## fermitin family homolog 2 isoform X4 (XP_020957784.1), Sus scrofa

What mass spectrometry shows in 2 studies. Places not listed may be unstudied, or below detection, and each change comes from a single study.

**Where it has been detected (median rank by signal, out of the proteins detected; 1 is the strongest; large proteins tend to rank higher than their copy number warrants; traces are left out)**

• heart | rank 440 of 1300 (2 studies, 400 to 480)
• skeletal muscle (thigh) | rank 520 of 1700 (1 study)
• skeletal muscle (upper arm) | rank 530 of 1600 (1 study)
• skeletal muscle | rank 730 of 1800 (2 studies, 580 to 880)